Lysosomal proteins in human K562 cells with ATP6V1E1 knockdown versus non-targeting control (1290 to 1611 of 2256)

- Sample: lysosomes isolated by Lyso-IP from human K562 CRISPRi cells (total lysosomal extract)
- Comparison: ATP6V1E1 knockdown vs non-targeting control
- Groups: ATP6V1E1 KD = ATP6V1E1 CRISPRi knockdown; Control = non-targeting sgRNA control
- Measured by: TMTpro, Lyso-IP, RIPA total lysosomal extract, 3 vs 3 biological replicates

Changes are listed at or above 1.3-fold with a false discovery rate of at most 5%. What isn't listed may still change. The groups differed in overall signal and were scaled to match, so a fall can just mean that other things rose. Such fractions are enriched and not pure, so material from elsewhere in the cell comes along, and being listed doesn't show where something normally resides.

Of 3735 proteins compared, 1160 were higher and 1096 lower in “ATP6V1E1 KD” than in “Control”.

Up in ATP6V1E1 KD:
- PARK7, Parkinson disease protein 7: 1.7×, 3/3 agree
- PRPSAP2, Phosphoribosyl pyrophosphate synthase-associated protein 2: 1.7×, 3/3 agree
- UBXN1, UBX domain-containing protein 1: 1.7×, 3/3 agree
- VSIR, V-type immunoglobulin domain-containing suppressor of T-cell activation: 1.7×, 3/3 agree
- USP9Y, Ubiquitin carboxyl-terminal hydrolase 9Y: 1.7×, 3/3 agree
- TECR, Very-long-chain enoyl-CoA reductase: 1.7×, 3/3 agree
- MARCHF5, E3 ubiquitin-protein ligase MARCHF5: 1.7×, 3/3 agree
- FCGR2C, Low affinity immunoglobulin gamma Fc region receptor II-c: 1.7×, 3/3 agree
- ALG11, GDP-Man:Man(3)GlcNAc(2)-PP-Dol alpha-1,2-mannosyltransferase: 1.7×, 3/3 agree
- ACOX1, Peroxisomal acyl-coenzyme A oxidase 1: 1.6×, 3/3 agree
- PPIA, Peptidyl-prolyl cis-trans isomerase A: 1.6×, 3/3 agree
- VPS13D, Intermembrane lipid transfer protein VPS13D: 1.6×, 3/3 agree
- PEX14, Peroxisomal membrane protein PEX14: 1.6×, 3/3 agree
- FAM20B, Glycosaminoglycan xylosylkinase: 1.6×, 3/3 agree
- FNIP1, Folliculin-interacting protein 1: 1.6×, 3/3 agree
- CRBN, Protein cereblon: 1.6×, 3/3 agree
- MGST1, Microsomal glutathione S-transferase 1: 1.6×, 3/3 agree
- CCT3, T-complex protein 1 subunit gamma: 1.6×, 3/3 agree
- MFSD6, Major facilitator superfamily domain-containing protein 6: 1.6×, 3/3 agree
- DNPH1, 5-hydroxymethyl-dUMP N-hydrolase: 1.6×, 3/3 agree
- USP15, Ubiquitin carboxyl-terminal hydrolase 15: 1.6×, 3/3 agree
- PDCD6, Programmed cell death protein 6: 1.6×, 3/3 agree
- RPL38, Large ribosomal subunit protein eL38: 1.6×, 3/3 agree
- PGP, Glycerol-3-phosphate phosphatase: 1.6×, 3/3 agree
- RABGGTB, Geranylgeranyl transferase type-2 subunit beta: 1.6×, 3/3 agree
- CCT5, T-complex protein 1 subunit epsilon: 1.6×, 3/3 agree
- TBCA, Tubulin-specific chaperone A: 1.6×, 3/3 agree
- TCOF1, Treacle protein: 1.6×, 3/3 agree
- BAG5, BAG family molecular chaperone regulator 5: 1.6×, 3/3 agree
- TPCN1, Two pore channel protein 1: 1.6×, 3/3 agree
- EEF1B2, Elongation factor 1-beta: 1.6×, 3/3 agree
- APMAP, Adipocyte plasma membrane-associated protein: 1.6×, 3/3 agree
- TMED5, Transmembrane emp24 domain-containing protein 5: 1.6×, 3/3 agree
- PSMA2, Proteasome subunit alpha type-2: 1.6×, 3/3 agree
- ATP7A, Copper-transporting ATPase 1: 1.6×, 3/3 agree
- PSMB5, Proteasome subunit beta type-5: 1.6×, 3/3 agree
- SELENBP1, Methanethiol oxidase: 1.6×, 3/3 agree
- ISYNA1, Inositol-3-phosphate synthase 1: 1.6×, 3/3 agree
- KCNK1, Potassium channel subfamily K member 1: 1.6×, 3/3 agree
- GSTO1, Glutathione S-transferase omega-1: 1.6×, 3/3 agree
- ACO1, Cytoplasmic aconitate hydratase: 1.6×, 3/3 agree
- ACVR1, Activin receptor type-1: 1.6×, 3/3 agree
- NEK1, Serine/threonine-protein kinase Nek1: 1.6×, 3/3 agree
- SEC62, Translocation protein SEC62: 1.6×, 3/3 agree
- SCFD1, Sec1 family domain-containing protein 1: 1.6×, 3/3 agree
- ARF4, ADP-ribosylation factor 4: 1.6×, 3/3 agree
- PITHD1, PITH domain-containing protein 1: 1.6×, 3/3 agree
- HSPH1, Heat shock protein 105 kDa: 1.6×, 3/3 agree
- CCT2, T-complex protein 1 subunit beta: 1.6×, 3/3 agree
- PIBF1, Progesterone-induced-blocking factor 1: 1.6×, 3/3 agree
- PPP1R7, Protein phosphatase 1 regulatory subunit 7: 1.6×, 3/3 agree
- SLC12A4, Solute carrier family 12 member 4: 1.6×, 3/3 agree
- FAM3C, Protein FAM3C: 1.6×, 3/3 agree
- HSPB1, Heat shock protein beta-1: 1.6×, 3/3 agree
- CAPN2, Calpain-2 catalytic subunit: 1.6×, 3/3 agree
- BAG2, BAG family molecular chaperone regulator 2: 1.6×, 3/3 agree
- PFDN4, Prefoldin subunit 4: 1.6×, 3/3 agree
- SLC30A1, Proton-coupled zinc antiporter SLC30A1: 1.6×, 3/3 agree
- CCT6A, T-complex protein 1 subunit zeta: 1.6×, 3/3 agree
- ATP11B, Phospholipid-transporting ATPase IF: 1.6×, 3/3 agree
- GALNT2, Polypeptide N-acetylgalactosaminyltransferase 2: 1.6×, 3/3 agree
- PSMA3, Proteasome subunit alpha type-3: 1.6×, 3/3 agree
- TESC, Calcineurin B homologous protein 3: 1.6×, 3/3 agree
- PSMA5, Proteasome subunit alpha type-5: 1.6×, 3/3 agree
- CAPN1, Calpain-1 catalytic subunit: 1.6×, 3/3 agree
- RAB3GAP1, Rab3 GTPase-activating protein catalytic subunit: 1.6×, 3/3 agree
- LRRC8A, Volume-regulated anion channel subunit LRRC8A: 1.6×, 3/3 agree
- RAB18, Ras-related protein Rab-18: 1.6×, 3/3 agree
- SLC38A5, Sodium-coupled neutral amino acid transporter 5: 1.6×, 3/3 agree
- VTA1, Vacuolar protein sorting-associated protein VTA1 homolog: 1.6×, 3/3 agree
- PSMA1, Proteasome subunit alpha type-1: 1.6×, 3/3 agree
- UBE2O, (E3-independent) E2 ubiquitin-conjugating enzyme: 1.6×, 3/3 agree
- BPNT2, Golgi-resident adenosine 3',5'-bisphosphate 3'-phosphatase: 1.6×, 3/3 agree
- RAB33B, Ras-related protein Rab-33B: 1.6×, 3/3 agree
- MGAT1, Alpha-1,3-mannosyl-glycoprotein 2-beta-N-acetylglucosaminyltransferase: 1.6×, 3/3 agree
- OXR1, Oxidation resistance protein 1: 1.6×, 3/3 agree
- COPS8, COP9 signalosome complex subunit 8: 1.6×, 3/3 agree
- USP5, Ubiquitin carboxyl-terminal hydrolase 5: 1.6×, 3/3 agree
- CZIB, CXXC motif containing zinc binding protein: 1.6×, 3/3 agree
- RDH11, Retinol dehydrogenase 11: 1.6×, 3/3 agree
- OXSR1, Serine/threonine-protein kinase OSR1: 1.6×, 3/3 agree
- LRRC8C, Volume-regulated anion channel subunit LRRC8C: 1.6×, 3/3 agree
- GALNT1, Polypeptide N-acetylgalactosaminyltransferase 1: 1.6×, 3/3 agree
- SLC35F2, Solute carrier family 35 member F2: 1.6×, 3/3 agree
- TMEM161A, Transmembrane protein 161A: 1.6×, 3/3 agree
- TPST2, Protein-tyrosine sulfotransferase 2: 1.6×, 3/3 agree
- PPP5C, Serine/threonine-protein phosphatase 5: 1.6×, 3/3 agree
- TPT1, Translationally-controlled tumor protein: 1.6×, 3/3 agree
- GPR89B, Golgi pH regulator B: 1.6×, 3/3 agree
- B3GAT3, Galactosylgalactosylxylosylprotein 3-beta-glucuronosyltransferase 3: 1.6×, 3/3 agree
- PSMA7, Proteasome subunit alpha type-7: 1.6×, 3/3 agree
- SRI, Sorcin: 1.6×, 3/3 agree
- CA8, Carbonic anhydrase-related protein: 1.6×, 3/3 agree
- CPOX, Oxygen-dependent coproporphyrinogen-III oxidase, mitochondrial: 1.6×, 3/3 agree
- RAD23A, UV excision repair protein RAD23 homolog A: 1.6×, 3/3 agree
- APOBR, Apolipoprotein B receptor: 1.6×, 3/3 agree
- CHMP1A, Charged multivesicular body protein 1a: 1.6×, 3/3 agree
- SLC4A1, Band 3 anion transport protein: 1.6×, 3/3 agree
- IST1, IST1 homolog: 1.6×, 3/3 agree
- DERL1, Derlin-1: 1.6×, 3/3 agree
- NIPA2, Magnesium transporter NIPA2: 1.6×, 3/3 agree
- YARS1, Tyrosine--tRNA ligase, cytoplasmic: 1.6×, 3/3 agree
- PTRH2, Peptidyl-tRNA hydrolase 2, mitochondrial: 1.6×, 3/3 agree
- AARS1, Alanine--tRNA ligase, cytoplasmic: 1.6×, 3/3 agree
- CKM, Creatine kinase M-type: 1.6×, 3/3 agree
- GART, Trifunctional purine biosynthetic protein adenosine-3: 1.6×, 3/3 agree
- ASNS, Asparagine synthetase [glutamine-hydrolyzing]: 1.6×, 3/3 agree
- CNDP2, Cytosolic non-specific dipeptidase: 1.6×, 3/3 agree
- PPP2R2D, Serine/threonine-protein phosphatase 2A 55 kDa regulatory subunit B delta isoform: 1.6×, 3/3 agree
- NUS1, Dehydrodolichyl diphosphate synthase complex subunit NUS1: 1.6×, 3/3 agree
- RAB3GAP2, Rab3 GTPase-activating protein non-catalytic subunit: 1.6×, 3/3 agree
- SYP, Synaptophysin: 1.6×, 3/3 agree
- WASHC4, WASH complex subunit 4: 1.6×, 3/3 agree
- BLVRB, Flavin reductase (NADPH): 1.6×, 3/3 agree
- PSMA6, Proteasome subunit alpha type-6: 1.6×, 3/3 agree
- PRPS1, Ribose-phosphate pyrophosphokinase 1: 1.6×, 3/3 agree
- PPP2CA, Serine/threonine-protein phosphatase 2A catalytic subunit alpha isoform: 1.6×, 3/3 agree
- SERPINB1, Leukocyte elastase inhibitor: 1.6×, 3/3 agree
- B4GALT3, Beta-1,4-galactosyltransferase 3: 1.6×, 3/3 agree
- ZPR1, Zinc finger protein ZPR1: 1.6×, 3/3 agree
- GOLGB1, Golgin subfamily B member 1: 1.6×, 3/3 agree
- MCFD2, Multiple coagulation factor deficiency protein 2: 1.6×, 3/3 agree
- CTPS1, CTP synthase 1: 1.6×, 3/3 agree
- ASPSCR1, Tether containing UBX domain for GLUT4: 1.6×, 3/3 agree
- APIP, Methylthioribulose-1-phosphate dehydratase: 1.6×, 3/3 agree
- SURF4, Surfeit locus protein 4: 1.6×, 3/3 agree
- DDI2, Protein DDI1 homolog 2: 1.6×, 3/3 agree
- PPP2R1A, Serine/threonine-protein phosphatase 2A 65 kDa regulatory subunit A alpha isoform: 1.6×, 3/3 agree
- DHCR24, Delta(24)-sterol reductase: 1.6×, 3/3 agree
- CDC37, Hsp90 co-chaperone Cdc37: 1.5×, 3/3 agree
- SLC1A4, Neutral amino acid transporter A: 1.5×, 3/3 agree
- TUBB4B, Tubulin beta-4B chain: 1.5×, 3/3 agree
- HSP90AA1, Heat shock protein HSP 90-alpha: 1.5×, 3/3 agree
- ZDHHC2, Palmitoyltransferase ZDHHC2: 1.5×, 3/3 agree
- PFDN6, Prefoldin subunit 6: 1.5×, 3/3 agree
- GOLGA7, Golgin subfamily A member 7: 1.5×, 3/3 agree
- OPLAH, 5-oxoprolinase: 1.5×, 3/3 agree
- VPS28, Vacuolar protein sorting-associated protein 28 homolog: 1.5×, 3/3 agree
- HPRT1, Hypoxanthine-guanine phosphoribosyltransferase: 1.5×, 3/3 agree
- ERGIC3, Endoplasmic reticulum-Golgi intermediate compartment protein 3: 1.5×, 3/3 agree
- CRKL, Crk-like protein: 1.5×, 3/3 agree
- NQO1, NAD(P)H dehydrogenase [quinone] 1: 1.5×, 3/3 agree
- PSMB6, Proteasome subunit beta type-6: 1.5×, 3/3 agree
- PSME2, Proteasome activator complex subunit 2: 1.5×, 3/3 agree
- PSMA8, Proteasome subunit alpha-type 8: 1.5×, 3/3 agree
- PSMA4, Proteasome subunit alpha type-4: 1.5×, 3/3 agree
- APRT, Adenine phosphoribosyltransferase: 1.5×, 3/3 agree
- HSPA4L, Heat shock 70 kDa protein 4L: 1.5×, 3/3 agree
- MGAT2, Alpha-1,6-mannosyl-glycoprotein 2-beta-N-acetylglucosaminyltransferase: 1.5×, 3/3 agree
- SNX27, Sorting nexin-27: 1.5×, 3/3 agree
- AASDHPPT, L-aminoadipate-semialdehyde dehydrogenase-phosphopantetheinyl transferase: 1.5×, 3/3 agree
- EPHB6, Ephrin type-B receptor 6: 1.5×, 3/3 agree
- LMAN2, Vesicular integral-membrane protein VIP36: 1.5×, 3/3 agree
- KEL, Kell blood group glycoprotein: 1.5×, 3/3 agree
- ARHGAP1, Rho GTPase-activating protein 1: 1.5×, 3/3 agree
- DNAJB4, DnaJ homolog subfamily B member 4: 1.5×, 3/3 agree
- PPP2CB, Serine/threonine-protein phosphatase 2A catalytic subunit beta isoform: 1.5×, 3/3 agree
- IPO7, Importin-7: 1.5×, 3/3 agree
- GSPT2, Eukaryotic peptide chain release factor GTP-binding subunit ERF3B: 1.5×, 3/3 agree
- RAB5A, Ras-related protein Rab-5A: 1.5×, 3/3 agree
- XPR1, Solute carrier family 53 member 1: 1.5×, 3/3 agree

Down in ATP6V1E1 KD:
- DRAM2, DNA damage-regulated autophagy modulator protein 2: 1.8×, 3/3 agree
- CDC42BPA, Serine/threonine-protein kinase MRCK alpha: 1.8×, 3/3 agree
- FMNL3, Formin-like protein 3: 1.8×, 3/3 agree
- MBD4, Methyl-CpG-binding domain protein 4: 1.8×, 3/3 agree
- USP12, Ubiquitin carboxyl-terminal hydrolase 12: 1.8×, 3/3 agree
- ARL8A, ADP-ribosylation factor-like protein 8A: 1.8×, 3/3 agree
- HNRNPM, Heterogeneous nuclear ribonucleoprotein M: 1.8×, 3/3 agree
- MAGI1, Membrane-associated guanylate kinase, WW and PDZ domain-containing protein 1: 1.8×, 3/3 agree
- CISD1, CDGSH iron-sulfur domain-containing protein 1: 1.8×, 3/3 agree
- AP2S1, AP-2 complex subunit sigma: 1.8×, 3/3 agree
- XRCC5, X-ray repair cross-complementing protein 5: 1.7×, 3/3 agree
- TPP2, Tripeptidyl-peptidase 2: 1.7×, 3/3 agree
- AP2A1, AP-2 complex subunit alpha-1: 1.7×, 3/3 agree
- CLCN7, H(+)/Cl(-) exchange transporter 7: 1.7×, 3/3 agree
- PIP4P1, Type 1 phosphatidylinositol 4,5-bisphosphate 4-phosphatase: 1.7×, 3/3 agree
- PTTG1IP, Pituitary tumor-transforming gene 1 protein-interacting protein: 1.7×, 3/3 agree
- RDX, Radixin: 1.7×, 3/3 agree
- OTUD3, OTU domain-containing protein 3: 1.7×, 3/3 agree
- XRCC6, X-ray repair cross-complementing protein 6: 1.7×, 3/3 agree
- TKT, Transketolase: 1.7×, 3/3 agree
- SRRM2, Serine/arginine repetitive matrix protein 2: 1.7×, 3/3 agree
- ABCB9, ABC-type oligopeptide transporter ABCB9: 1.7×, 3/3 agree
- PHACTR2, Phosphatase and actin regulator 2: 1.7×, 3/3 agree
- CCAR1, Cell division cycle and apoptosis regulator protein 1: 1.7×, 3/3 agree
- PLEKHM1, Pleckstrin homology domain-containing family M member 1: 1.7×, 3/3 agree
- ARF6, ADP-ribosylation factor 6: 1.7×, 3/3 agree
- CLIP1, CAP-Gly domain-containing linker protein 1: 1.7×, 3/3 agree
- EXOC3, Exocyst complex component 3: 1.7×, 3/3 agree
- AP2A2, AP-2 complex subunit alpha-2: 1.7×, 3/3 agree
- CMAS, N-acylneuraminate cytidylyltransferase: 1.7×, 3/3 agree
- AP2B1, AP-2 complex subunit beta: 1.7×, 3/3 agree
- PAK4, Serine/threonine-protein kinase PAK 4: 1.7×, 3/3 agree
- MYH14, Myosin-14: 1.7×, 3/3 agree
- HMMR, Hyaluronan mediated motility receptor: 1.7×, 3/3 agree
- NPC1L1, NPC1-like intracellular cholesterol transporter 1: 1.7×, 3/3 agree
- NHP2, H/ACA ribonucleoprotein complex subunit 2: 1.7×, 3/3 agree
- LMNB2, Lamin-B2: 1.7×, 3/3 agree
- HINT3, Adenosine 5'-monophosphoramidase HINT3: 1.7×, 3/3 agree
- PTPRC, Receptor-type tyrosine-protein phosphatase C: 1.7×, 3/3 agree
- GPRIN1, G protein-regulated inducer of neurite outgrowth 1: 1.7×, 3/3 agree
- PLEKHM2, Pleckstrin homology domain-containing family M member 2: 1.7×, 3/3 agree
- ARAP1, Arf-GAP with Rho-GAP domain, ANK repeat and PH domain-containing protein 1: 1.7×, 3/3 agree
- ROCK1, Rho-associated protein kinase 1: 1.7×, 3/3 agree
- RACGAP1, Rac GTPase-activating protein 1: 1.7×, 3/3 agree
- CCDC137, Coiled-coil domain-containing protein 137: 1.7×, 3/3 agree
- TCIRG1, V-type proton ATPase 116 kDa subunit a 3: 1.7×, 3/3 agree
- ARPC5L, Actin-related protein 2/3 complex subunit 5-like protein: 1.7×, 3/3 agree
- PLK1, Serine/threonine-protein kinase PLK1: 1.7×, 3/3 agree
- SNRPF, Small nuclear ribonucleoprotein F: 1.7×, 3/3 agree
- TIMM8B, Mitochondrial import inner membrane translocase subunit Tim8 B: 1.7×, 3/3 agree
- SNRPD1, Small nuclear ribonucleoprotein Sm D1: 1.7×, 3/3 agree
- ERCC3, General transcription and DNA repair factor IIH helicase/translocase subunit XPB: 1.7×, 3/3 agree
- ACO2, Aconitate hydratase, mitochondrial: 1.7×, 3/3 agree
- DAXX, Death domain-associated protein 6: 1.7×, 3/3 agree
- MFSD8, Major facilitator superfamily domain-containing protein 8: 1.7×, 3/3 agree
- RAVER1, Ribonucleoprotein PTB-binding 1: 1.7×, 3/3 agree
- DDX17, Probable ATP-dependent RNA helicase DDX17: 1.7×, 3/3 agree
- PRKDC, DNA-dependent protein kinase catalytic subunit: 1.7×, 3/3 agree
- FLII, Protein flightless-1 homolog: 1.7×, 3/3 agree
- HOMER1, Homer protein homolog 1: 1.7×, 3/3 agree
- MRE11, Double-strand break repair protein MRE11: 1.7×, 3/3 agree
- TFB2M, Dimethyladenosine transferase 2, mitochondrial: 1.7×, 3/3 agree
- LAMTOR5, Ragulator complex protein LAMTOR5: 1.7×, 3/3 agree
- ADD3, Gamma-adducin: 1.7×, 3/3 agree
- SNRPA1, U2 small nuclear ribonucleoprotein A': 1.7×, 3/3 agree
- SYNCRIP, Heterogeneous nuclear ribonucleoprotein Q: 1.7×, 3/3 agree
- PRC1, Protein regulator of cytokinesis 1: 1.7×, 3/3 agree
- NDUFV2, NADH dehydrogenase [ubiquinone] flavoprotein 2, mitochondrial: 1.7×, 3/3 agree
- PLEKHA5, Pleckstrin homology domain-containing family A member 5: 1.7×, 3/3 agree
- ZNF706, Zinc finger protein 706: 1.7×, 3/3 agree
- NDUFS1, NADH-ubiquinone oxidoreductase 75 kDa subunit, mitochondrial: 1.7×, 3/3 agree
- TWF1, Twinfilin-1: 1.7×, 3/3 agree
- ARL8B, ADP-ribosylation factor-like protein 8B: 1.7×, 3/3 agree
- NDUFAF3, NADH dehydrogenase [ubiquinone] 1 alpha subcomplex assembly factor 3: 1.7×, 3/3 agree
- WDR41, WD repeat-containing protein 41: 1.7×, 3/3 agree
- PINX1, PIN2/TERF1-interacting telomerase inhibitor 1: 1.7×, 3/3 agree
- VPS39, Vam6/Vps39-like protein: 1.7×, 3/3 agree
- TMEM106B, Transmembrane protein 106B: 1.7×, 3/3 agree
- AGAP3, Arf-GAP with GTPase, ANK repeat and PH domain-containing protein 3: 1.7×, 3/3 agree
- SPPL2A, Signal peptide peptidase-like 2A: 1.6×, 3/3 agree
- TMOD1, Tropomodulin-1: 1.6×, 3/3 agree
- NCBP2AS2, Protein NCBP2AS2: 1.6×, 3/3 agree
- FN3K, Fructosamine-3-kinase: 1.6×, 3/3 agree
- SLC38A7, Sodium-coupled neutral amino acid transporter 7: 1.6×, 3/3 agree
- RP9, Retinitis pigmentosa 9 protein: 1.6×, 3/3 agree
- PCYT1B, Choline-phosphate cytidylyltransferase B: 1.6×, 3/3 agree
- RPUSD3, Mitochondrial mRNA pseudouridine synthase RPUSD3: 1.6×, 3/3 agree
- RHAG, Ammonium transporter Rh type A: 1.6×, 3/3 agree
- CYBRD1, Plasma membrane ascorbate-dependent reductase CYBRD1: 1.6×, 3/3 agree
- PPP1CB, Serine/threonine-protein phosphatase PP1-beta catalytic subunit: 1.6×, 3/3 agree
- EXOC1, Exocyst complex component 1: 1.6×, 3/3 agree
- VPS41, Vacuolar protein sorting-associated protein 41 homolog: 1.6×, 3/3 agree
- RBM27, RNA-binding protein 27: 1.6×, 3/3 agree
- GLMP, Glycosylated lysosomal membrane protein: 1.6×, 3/3 agree
- EPS15L1, Epidermal growth factor receptor substrate 15-like 1: 1.6×, 3/3 agree
- SNRPD2, Small nuclear ribonucleoprotein Sm D2: 1.6×, 3/3 agree
- MFSD1, Lysosomal dipeptide transporter MFSD1: 1.6×, 3/3 agree
- PPP1R12A, Protein phosphatase 1 regulatory subunit 12A: 1.6×, 3/3 agree
- TRAF7, E3 ubiquitin-protein ligase TRAF7: 1.6×, 3/3 agree
- USP48, Ubiquitin carboxyl-terminal hydrolase 48: 1.6×, 3/3 agree
- NPC1, NPC intracellular cholesterol transporter 1: 1.6×, 3/3 agree
- GAR1, H/ACA ribonucleoprotein complex subunit 1: 1.6×, 3/3 agree
- TUBGCP4, Gamma-tubulin complex component 4: 1.6×, 3/3 agree
- CDK13, Cyclin-dependent kinase 13: 1.6×, 3/3 agree
- DNAJC9, DnaJ homolog subfamily C member 9: 1.6×, 3/3 agree
- ZNF593, Zinc finger protein 593: 1.6×, 3/3 agree
- MAP7D3, MAP7 domain-containing protein 3: 1.6×, 3/3 agree
- MARK2, Serine/threonine-protein kinase MARK2: 1.6×, 3/3 agree
- POLR2B, DNA-directed RNA polymerase II subunit RPB2: 1.6×, 3/3 agree
- NONO, Non-POU domain-containing octamer-binding protein: 1.6×, 3/3 agree
- PLCB3, 1-phosphatidylinositol 4,5-bisphosphate phosphodiesterase beta-3: 1.6×, 3/3 agree
- CT45A9, Cancer/testis antigen family 45 member A9: 1.6×, 3/3 agree
- SLC2A13, Proton myo-inositol cotransporter: 1.6×, 3/3 agree
- WDR48, WD repeat-containing protein 48: 1.6×, 3/3 agree
- HEXIM1, Protein HEXIM1: 1.6×, 3/3 agree
- FECH, Ferrochelatase, mitochondrial: 1.6×, 3/3 agree
- UIMC1, BRCA1-A complex subunit RAP80: 1.6×, 3/3 agree
- ICA1, Islet cell autoantigen 1: 1.6×, 3/3 agree
- ADAR, Double-stranded RNA-specific adenosine deaminase: 1.6×, 3/3 agree
- DSTYK, Dual serine/threonine and tyrosine protein kinase: 1.6×, 3/3 agree
- CTDSP1, Carboxy-terminal domain RNA polymerase II polypeptide A small phosphatase 1: 1.6×, 3/3 agree
- CHAMP1, Chromosome alignment-maintaining phosphoprotein 1: 1.6×, 3/3 agree
- SNRPGP15, Putative small nuclear ribonucleoprotein G-like protein 15: 1.6×, 3/3 agree
- ABCA3, Phospholipid-transporting ATPase ABCA3: 1.6×, 3/3 agree
- CLCN5, H(+)/Cl(-) exchange transporter 5: 1.6×, 3/3 agree
- MRPS16, Small ribosomal subunit protein bS16m: 1.6×, 3/3 agree
- MRPS25, Small ribosomal subunit protein mS25: 1.6×, 3/3 agree
- MFAP1, Microfibrillar-associated protein 1: 1.6×, 3/3 agree
- NOSIP, Nitric oxide synthase-interacting protein: 1.6×, 3/3 agree
- SON, Protein SON: 1.6×, 3/3 agree
- CORO1B, Coronin-1B: 1.6×, 3/3 agree
- BCL2L13, Bcl-2-like protein 13: 1.6×, 3/3 agree
- ARPC1B, Actin-related protein 2/3 complex subunit 1B: 1.6×, 3/3 agree
- LSM4, U6 snRNA-associated Sm-like protein LSm4: 1.6×, 3/3 agree
- RBBP7, Histone-binding protein RBBP7: 1.6×, 3/3 agree
- RAE1, mRNA export factor RAE1: 1.6×, 3/3 agree
- SRP9, Signal recognition particle 9 kDa protein: 1.6×, 3/3 agree
- CENPF, Centromere protein F: 1.6×, 3/3 agree
- CPSF3, Cleavage and polyadenylation specificity factor subunit 3: 1.6×, 3/3 agree
- DDX5, Probable ATP-dependent RNA helicase DDX5: 1.6×, 3/3 agree
- HRAS, GTPase HRas: 1.6×, 3/3 agree
- KLF16, Krueppel-like factor 16: 1.6×, 3/3 agree
- SARNP, SAP domain-containing ribonucleoprotein: 1.6×, 3/3 agree
- MRPS22, Small ribosomal subunit protein mS22: 1.6×, 3/3 agree
- LIN28B, Protein lin-28 homolog B: 1.6×, 3/3 agree
- EXOC4, Exocyst complex component 4: 1.6×, 3/3 agree
- HMGN4, High mobility group nucleosome-binding domain-containing protein 4: 1.6×, 3/3 agree
- GTF2H4, General transcription factor IIH subunit 4: 1.6×, 3/3 agree
- GNG12, Guanine nucleotide-binding protein G(I)/G(S)/G(O) subunit gamma-12: 1.6×, 3/3 agree
- PML, Protein PML: 1.6×, 3/3 agree
- XPO5, Exportin-5: 1.6×, 3/3 agree
- SPG21, Maspardin: 1.6×, 3/3 agree
- DHX36, ATP-dependent DNA/RNA helicase DHX36: 1.6×, 3/3 agree
- SFPQ, Splicing factor, proline- and glutamine-rich: 1.6×, 3/3 agree
- PCNP, PEST proteolytic signal-containing nuclear protein: 1.6×, 3/3 agree
- KIF2A, Kinesin-like protein KIF2A: 1.6×, 3/3 agree
- VAT1, Synaptic vesicle membrane protein VAT-1 homolog: 1.6×, 3/3 agree
- PICK1, PRKCA-binding protein: 1.6×, 3/3 agree
- GLYR1, Cytokine-like nuclear factor N-PAC: 1.6×, 3/3 agree
- CALHM6, Calcium homeostasis modulator protein 6: 1.6×, 3/3 agree
- CD47, Leukocyte surface antigen CD47: 1.6×, 3/3 agree